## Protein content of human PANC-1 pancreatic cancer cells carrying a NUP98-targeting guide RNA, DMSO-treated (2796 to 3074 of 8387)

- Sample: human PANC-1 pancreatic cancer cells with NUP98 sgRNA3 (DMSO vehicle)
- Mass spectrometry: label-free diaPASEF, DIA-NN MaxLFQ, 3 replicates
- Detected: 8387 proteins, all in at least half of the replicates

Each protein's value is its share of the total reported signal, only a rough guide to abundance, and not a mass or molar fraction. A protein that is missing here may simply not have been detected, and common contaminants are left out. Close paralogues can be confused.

| gene name | protein | amount (ppm) |
| --- | --- | --- |
| SNX24 | Sorting nexin-24 | 60 |
| MAD2L1 | Mitotic spindle assembly checkpoint protein MAD2A | 60 |
| MRPS25 | Small ribosomal subunit protein mS25 | 60 |
| MAP2K2 | Dual specificity mitogen-activated protein kinase kinase 2 | 60 |
| VPS25 | Vacuolar protein-sorting-associated protein 25 | 60 |
| OTUD6B | Deubiquitinase OTUD6B | 60 |
| EIF4A2 | Eukaryotic initiation factor 4A-II | 60 |
| WDFY3 | WD repeat and FYVE domain-containing protein 3 | 60 |
| NHERF2 | Na(+)/H(+) exchange regulatory cofactor NHE-RF2 | 60 |
| TELO2 | Telomere length regulation protein TEL2 homolog | 60 |
| WDR3 | WD repeat-containing protein 3 | 60 |
| ZRANB2 | Zinc finger Ran-binding domain-containing protein 2 | 60 |
| MCTP1 | Multiple C2 and transmembrane domain-containing protein 1 | 60 |
| MYH14 | Myosin-14 | 60 |
| SEH1L | Nucleoporin SEH1 | 60 |
| NAT14 | Probable N-acetyltransferase 14 | 60 |
| NUP153 | Nuclear pore complex protein Nup153 | 60 |
| ZNF706 | Zinc finger protein 706 | 60 |
| IFI35 | Interferon-induced 35 kDa protein | 60 |
| POLR2L | DNA-directed RNA polymerases I, II, and III subunit RPABC5 | 60 |
| ABCB7 | Iron-sulfur clusters transporter ABCB7, mitochondrial | 60 |
| AURKB | Aurora kinase B | 60 |
| RPS6KA1 | Ribosomal protein S6 kinase alpha-1 | 60 |
| RNF181 | E3 ubiquitin-protein ligase RNF181 | 60 |
| MAP3K20 | Mitogen-activated protein kinase kinase kinase 20 | 60 |
| RTF2 | Replication termination factor 2 | 60 |
| HECTD1 | E3 ubiquitin-protein ligase HECTD1 | 59 |
| RDH11 | Retinol dehydrogenase 11 | 59 |
| USP13 | Ubiquitin carboxyl-terminal hydrolase 13 | 59 |
| RAB27A | Ras-related protein Rab-27A | 59 |
| AATF | Protein AATF | 59 |
| SKIC3 | Superkiller complex protein 3 | 59 |
| CTR9 | RNA polymerase-associated protein CTR9 homolog | 59 |
| CRAT | Carnitine O-acetyltransferase | 59 |
| NOC3L | Nucleolar complex protein 3 homolog | 59 |
| LSM1 | U6 snRNA-associated Sm-like protein LSm1 | 59 |
| PALS2 | Protein PALS2 | 59 |
| CRLF3 | Cytokine receptor-like factor 3 | 59 |
| C9orf78 | Splicing factor C9orf78 | 59 |
| MRPL27 | Large ribosomal subunit protein bL27m | 59 |
| STXBP3 | Syntaxin-binding protein 3 | 59 |
| NDUFB3 | NADH dehydrogenase [ubiquinone] 1 beta subcomplex subunit 3 | 59 |
| UBE2E3 | Ubiquitin-conjugating enzyme E2 E3 | 59 |
| RBM19 | Probable RNA-binding protein 19 | 59 |
| GBA1 | Lysosomal acid glucosylceramidase | 59 |
| UPF2 | Regulator of nonsense transcripts 2 | 59 |
| PTK7 | Inactive tyrosine-protein kinase 7 | 59 |
| SPAG5 | Sperm-associated antigen 5 | 59 |
| DDX55 | ATP-dependent RNA helicase DDX55 | 59 |
| GXYLT1 | Glucoside xylosyltransferase 1 | 59 |
| TSSC4 | U5 small nuclear ribonucleoprotein TSSC4 | 59 |
| YTHDF1 | YTH domain-containing family protein 1 | 59 |
| SLC4A1AP | Kanadaptin | 59 |
| PCLAF | PCNA-associated factor | 59 |
| HMOX1 | Heme oxygenase 1 | 59 |
| DHPS | Deoxyhypusine synthase | 58 |
| DICER1 | Endoribonuclease Dicer | 58 |
| UBE2H | Ubiquitin-conjugating enzyme E2 H | 58 |
| MED1 | Mediator of RNA polymerase II transcription subunit 1 | 58 |
| ZNF593 | Zinc finger protein 593 | 58 |
| EPHB2 | Ephrin type-B receptor 2 | 58 |
| APOOL | MICOS complex subunit MIC27 | 58 |
| CDK7 | Cyclin-dependent kinase 7 | 58 |
| KYAT3 | Kynurenine--oxoglutarate transaminase 3 | 58 |
| ANKHD1 | Ankyrin repeat and KH domain-containing protein 1 | 58 |
| CUX1 | Homeobox protein cut-like 1 | 58 |
| GPX1 | Glutathione peroxidase 1 | 58 |
| GALM | Galactose mutarotase | 58 |
| PPP1R2 | Protein phosphatase inhibitor 2 | 58 |
| GGCX | Vitamin K-dependent gamma-carboxylase | 58 |
| SLBP | Histone RNA hairpin-binding protein | 58 |
| GLMN | Glomulin | 58 |
| MTERF3 | Transcription termination factor 3, mitochondrial | 58 |
| POLR1A | DNA-directed RNA polymerase I subunit RPA1 | 58 |
| UTP25 | U3 small nucleolar RNA-associated protein 25 homolog | 58 |
| TLE3 | Transducin-like enhancer protein 3 | 58 |
| LSM14A | Protein LSM14 homolog A | 58 |
| MPST | 3-mercaptopyruvate sulfurtransferase | 58 |
| NDE1 | Nuclear distribution protein nudE homolog 1 | 58 |
| APPL1 | DCC-interacting protein 13-alpha | 58 |
| EED | Polycomb protein EED | 58 |
| STAG2 | Cohesin subunit SA-2 | 58 |
| CEP170 | Centrosomal protein of 170 kDa | 58 |
| COPS7A | COP9 signalosome complex subunit 7a | 58 |
| COMMD4 | COMM domain-containing protein 4 | 58 |
| MRPL35 | Large ribosomal subunit protein bL35m | 58 |
| CEP97 | Centrosomal protein of 97 kDa | 58 |
| PYGL | Glycogen phosphorylase, liver form | 58 |
| EMC4 | ER membrane protein complex subunit 4 | 58 |
| ENDOD1 | Endonuclease domain-containing 1 protein | 58 |
| DHX57 | Putative ATP-dependent RNA helicase DHX57 | 58 |
| INTS2 | Integrator complex subunit 2 | 57 |
| FTO | Alpha-ketoglutarate-dependent dioxygenase FTO | 57 |
| DOHH | Deoxyhypusine hydroxylase | 57 |
| LSG1 | Large subunit GTPase 1 homolog | 57 |
| FLNC | Filamin-C | 57 |
| NMES1 | Normal mucosa of esophagus-specific gene 1 protein | 57 |
| TRRAP | Transformation/transcription domain-associated protein | 57 |
| RRP1B | Ribosomal RNA processing protein 1 homolog B | 57 |
| CCN1 | CCN family member 1 | 57 |
| MOB4 | MOB-like protein phocein | 57 |
| CDK6 | Cyclin-dependent kinase 6 | 57 |
| GTF3C4 | General transcription factor 3C polypeptide 4 | 57 |
| EXOSC1 | Exosome complex component CSL4 | 57 |
| Q6ZSR9 | Uncharacterized protein FLJ45252 | 57 |
| PAPSS2 | Bifunctional 3'-phosphoadenosine 5'-phosphosulfate synthase 2 | 57 |
| OSBPL11 | Oxysterol-binding protein-related protein 11 | 57 |
| PAAF1 | Proteasomal ATPase-associated factor 1 | 57 |
| TRUB2 | Pseudouridylate synthase TRUB2, mitochondrial | 57 |
| PGAM4 | Probable phosphoglycerate mutase 4 | 57 |
| RTCA | RNA 3'-terminal phosphate cyclase | 57 |
| GLYR1 | Cytokine-like nuclear factor N-PAC | 57 |
| SIRT2 | NAD-dependent protein deacetylase sirtuin-2 | 57 |
| PRKAA2 | 5'-AMP-activated protein kinase catalytic subunit alpha-2 | 57 |
| MNAT1 | CDK-activating kinase assembly factor MAT1 | 57 |
| MAK16 | Protein MAK16 homolog | 57 |
| HLA-B | HLA class I histocompatibility antigen, B alpha chain | 57 |
| AFAP1 | Actin filament-associated protein 1 | 57 |
| UBE2Q1 | Ubiquitin-conjugating enzyme E2 Q1 | 57 |
| PRNP | Major prion protein | 57 |
| PITPNA | Phosphatidylinositol transfer protein alpha isoform | 57 |
| TMED2 | Transmembrane emp24 domain-containing protein 2 | 57 |
| ATG5 | Autophagy protein 5 | 57 |
| APIP | Methylthioribulose-1-phosphate dehydratase | 57 |
| RCL1 | RNA 3'-terminal phosphate cyclase-like protein | 57 |
| APPBP2 | Amyloid protein-binding protein 2 | 57 |
| RTF1 | RNA polymerase-associated protein RTF1 homolog | 57 |
| NEDD4 | E3 ubiquitin-protein ligase NEDD4 | 57 |
| SLC7A5 | Large neutral amino acids transporter small subunit 1 | 57 |
| CASP8 | Caspase-8 | 57 |
| GOLGB1 | Golgin subfamily B member 1 | 57 |
| TRMT11 | tRNA (guanine(10)-N(2))-methyltransferase TRMT11 | 56 |
| TACO1 | Translational activator of cytochrome c oxidase 1 | 56 |
| PTCD1 | Pentatricopeptide repeat-containing protein 1, mitochondrial | 56 |
| TACC3 | Transforming acidic coiled-coil-containing protein 3 | 56 |
| UBE2R2 | Ubiquitin-conjugating enzyme E2 R2 | 56 |
| ERRFI1 | ERBB receptor feedback inhibitor 1 | 56 |
| SHC1 | SHC-transforming protein 1 | 56 |
| CDC40 | Pre-mRNA-processing factor 17 | 56 |
| SDHC | Succinate dehydrogenase cytochrome b560 subunit, mitochondrial | 56 |
| TUBGCP2 | Gamma-tubulin complex component 2 | 56 |
| PSMG2 | Proteasome assembly chaperone 2 | 56 |
| CLASP1 | CLIP-associating protein 1 | 56 |
| PCBD2 | Pterin-4-alpha-carbinolamine dehydratase 2 | 56 |
| IFIT5 | Interferon-induced protein with tetratricopeptide repeats 5 | 56 |
| PLXNB2 | Plexin-B2 | 56 |
| NENF | Neudesin | 56 |
| ZWINT | Outer kinetochore KNL1 complex subunit ZWINT | 56 |
| NUP58 | Nucleoporin p58/p45 | 56 |
| LTV1 | Protein LTV1 homolog | 56 |
| PAM16 | Mitochondrial import inner membrane translocase subunit TIM16 | 56 |
| NKRF | NF-kappa-B-repressing factor | 56 |
| PARG | Poly(ADP-ribose) glycohydrolase | 56 |
| LCMT1 | Leucine carboxyl methyltransferase 1 | 56 |
| TTK | Dual specificity protein kinase TTK | 56 |
| MRPS24 | Small ribosomal subunit protein uS3m | 56 |
| RAB6B | Ras-related protein Rab-6B | 56 |
| RIOX2 | Ribosomal oxygenase 2 | 56 |
| DNAJC17 | DnaJ homolog subfamily C member 17 | 56 |
| NDUFB7 | NADH dehydrogenase [ubiquinone] 1 beta subcomplex subunit 7 | 56 |
| WASHC2A | WASH complex subunit 2A | 56 |
| CHST12 | Carbohydrate sulfotransferase 12 | 56 |
| TEX10 | Testis-expressed protein 10 | 55 |
| OSGEP | tRNA N6-adenosine threonylcarbamoyltransferase | 55 |
| MPV17 | Mitochondrial inner membrane protein Mpv17 | 55 |
| PPP4R2 | Serine/threonine-protein phosphatase 4 regulatory subunit 2 | 55 |
| TAOK3 | Serine/threonine-protein kinase TAO3 | 55 |
| LPCAT1 | Lysophosphatidylcholine acyltransferase 1 | 55 |
| CTDP1 | RNA polymerase II subunit A C-terminal domain phosphatase | 55 |
| TOM1L2 | TOM1-like protein 2 | 55 |
| SCAF8 | SR-related and CTD-associated factor 8 | 55 |
| TUBGCP4 | Gamma-tubulin complex component 4 | 55 |
| DLG1 | Disks large homolog 1 | 55 |
| ARHGAP4 | Rho GTPase-activating protein 4 | 55 |
| DNAJC10 | DnaJ homolog subfamily C member 10 | 55 |
| LYPLAL1 | Lysophospholipase-like protein 1 | 55 |
| PEF1 | Peflin | 55 |
| NOL7 | U3 small nucleolar RNA-associated protein NOL7 | 55 |
| GTPBP10 | GTP-binding protein 10 | 55 |
| ALDH4A1 | Delta-1-pyrroline-5-carboxylate dehydrogenase, mitochondrial | 55 |
| THOC7 | THO complex subunit 7 | 55 |
| GID8 | Glucose-induced degradation protein 8 homolog | 55 |
| MRPL43 | Large ribosomal subunit protein mL43 | 55 |
| USP9X | Ubiquitin carboxyl-terminal hydrolase 9X | 55 |
| FAM120A | Constitutive coactivator of PPAR-gamma-like protein 1 | 55 |
| ZC3H14 | Zinc finger CCCH domain-containing protein 14 | 55 |
| LEO1 | RNA polymerase-associated protein LEO1 | 55 |
| NPC2 | NPC intracellular cholesterol transporter 2 | 55 |
| INPPL1 | Phosphatidylinositol 3,4,5-trisphosphate 5-phosphatase 2 | 55 |
| RNASEH2C | Ribonuclease H2 subunit C | 55 |
| BUD23 | 18S rRNA (guanine-N(7))-methyltransferase | 55 |
| ANO6 | Anoctamin-6 | 55 |
| CDKN2AIP | CDKN2A-interacting protein | 55 |
| LARP7 | La-related protein 7 | 55 |
| UTP6 | U3 small nucleolar RNA-associated protein 6 homolog | 55 |
| TOE1 | Target of EGR1 protein 1 | 55 |
| NDUFB11 | NADH dehydrogenase [ubiquinone] 1 beta subcomplex subunit 11, mitochondrial | 55 |
| DHCR7 | 7-dehydrocholesterol reductase | 55 |
| CIT | Citron Rho-interacting kinase | 55 |
| SDHAF2 | Succinate dehydrogenase assembly factor 2, mitochondrial | 55 |
| BCL10 | B-cell lymphoma/leukemia 10 | 54 |
| WDFY1 | WD repeat and FYVE domain-containing protein 1 | 54 |
| PHC2 | Polyhomeotic-like protein 2 | 54 |
| MRPL22 | Large ribosomal subunit protein uL22m | 54 |
| COMMD6 | COMM domain-containing protein 6 | 54 |
| NUP210 | Nuclear pore membrane glycoprotein 210 | 54 |
| CEP43 | Centrosomal protein 43 | 54 |
| ATXN2 | Ataxin-2 | 54 |
| LRBA | Lipopolysaccharide-responsive and beige-like anchor protein | 54 |
| CTDSPL2 | CTD small phosphatase-like protein 2 | 54 |
| POLR1E | DNA-directed RNA polymerase I subunit RPA49 | 54 |
| PTGR2 | Prostaglandin reductase 2 | 54 |
| CWC27 | Spliceosome-associated protein CWC27 homolog | 54 |
| VPS18 | Vacuolar protein sorting-associated protein 18 homolog | 54 |
| MRGBP | MRG/MORF4L-binding protein | 54 |
| NTPCR | Cancer-related nucleoside-triphosphatase | 54 |
| EDARADD | Ectodysplasin-A receptor-associated adapter protein | 54 |
| AVL9 | Late secretory pathway protein AVL9 homolog | 54 |
| ADGRG6 | Adhesion G-protein coupled receptor G6 | 54 |
| POGLUT1 | Protein O-glucosyltransferase 1 | 54 |
| THUMPD1 | THUMP domain-containing protein 1 | 54 |
| EMC9 | ER membrane protein complex subunit 9 | 54 |
| EXOSC7 | Exosome complex component RRP42 | 54 |
| CPSF2 | Cleavage and polyadenylation specificity factor subunit 2 | 54 |
| YAP1 | Transcriptional coactivator YAP1 | 54 |
| DDX41 | Probable ATP-dependent RNA helicase DDX41 | 54 |
| CHCHD4 | Mitochondrial intermembrane space import and assembly protein 40 | 54 |
| TRNT1 | CCA tRNA nucleotidyltransferase 1, mitochondrial | 54 |
| PAK1IP1 | p21-activated protein kinase-interacting protein 1 | 54 |
| PURB | Transcriptional regulator protein Pur-beta | 54 |
| REPIN1 | DNA-binding protein REPIN1 | 53 |
| ATP6V0A1 | V-type proton ATPase 116 kDa subunit a 1 | 53 |
| ATP6V1E1 | V-type proton ATPase subunit E 1 | 53 |
| SELENOF | Selenoprotein F | 53 |
| MYO18A | Unconventional myosin-XVIIIa | 53 |
| PLA2G15 | Lysosomal phospholipase A and acyltransferase | 53 |
| BCKDK | Branched-chain alpha-ketoacid dehydrogenase kinase | 53 |
| MAVS | Mitochondrial antiviral-signaling protein | 53 |
| CSTF1 | Cleavage stimulation factor subunit 1 | 53 |
| PLBD1 | Phospholipase B-like 1 | 53 |
| RGS10 | Regulator of G-protein signaling 10 | 53 |
| RSL24D1 | Probable ribosome biogenesis protein RLP24 | 53 |
| MRPL30 | Large ribosomal subunit protein uL30m | 53 |
| KDM3B | Lysine-specific demethylase 3B | 53 |
| EXOSC8 | Exosome complex component RRP43 | 53 |
| TMEM263 | Transmembrane protein 263 | 53 |
| DDX49 | Probable ATP-dependent RNA helicase DDX49 | 53 |
| SAP30BP | SAP30-binding protein | 53 |
| CCNK | Cyclin-K | 53 |
| CDAN1 | Codanin-1 | 53 |
| CDC123 | Translation initiation factor eIF2 assembly protein | 53 |
| CUTC | Copper homeostasis protein cutC homolog | 53 |
| TRIR | Telomerase RNA component interacting RNase | 53 |
| DUSP23 | Dual specificity protein phosphatase 23 | 53 |
| CLPP | ATP-dependent Clp protease proteolytic subunit, mitochondrial | 53 |
| GADD45GIP1 | Large ribosomal subunit protein mL64 | 53 |
| IKBIP | Inhibitor of nuclear factor kappa-B kinase-interacting protein | 53 |
| SCAF4 | SR-related and CTD-associated factor 4 | 53 |
| WDR33 | pre-mRNA 3' end processing protein WDR33 | 53 |
| CIAO2A | Cytosolic iron-sulfur assembly component 2A | 53 |
| PIH1D1 | PIH1 domain-containing protein 1 | 53 |
| RBM15 | RNA-binding protein 15 | 53 |
| RPP38 | Ribonuclease P protein subunit p38 | 53 |
| ACOX1 | Peroxisomal acyl-coenzyme A oxidase 1 | 53 |
| GNL2 | Nucleolar GTP-binding protein 2 | 53 |
| DBR1 | Lariat debranching enzyme | 53 |
| MRPL20 | Large ribosomal subunit protein bL20m | 53 |
| VPS26B | Vacuolar protein sorting-associated protein 26B | 53 |
| CCDC14 | Coiled-coil domain-containing protein 14 | 53 |
| TOR1AIP2 | Torsin-1A-interacting protein 2 | 53 |
| XPNPEP3 | Xaa-Pro aminopeptidase 3 | 53 |
| CCNDBP1 | Cyclin-D1-binding protein 1 | 53 |
| WTAP | Pre-mRNA-splicing regulator WTAP | 53 |
| DNAJB4 | DnaJ homolog subfamily B member 4 | 53 |
| CRNKL1 | Crooked neck-like protein 1 | 52 |
| POMP | Proteasome maturation protein | 52 |
| SCAMP4 | Secretory carrier-associated membrane protein 4 | 52 |
| VPS33A | Vacuolar protein sorting-associated protein 33A | 52 |
| WDR74 | WD repeat-containing protein 74 | 52 |